# SCGB2A2 protein (SCGB2A2) in Bos taurus

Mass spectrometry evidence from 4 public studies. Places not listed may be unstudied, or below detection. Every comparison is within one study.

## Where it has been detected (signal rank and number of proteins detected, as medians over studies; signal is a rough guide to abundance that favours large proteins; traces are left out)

* milk; #230 of 410 (1 study)
* sperm; #630 of 1600 (2 studies, 620 to 640)
* submandibular gland; #2200 of 3100 (1 study)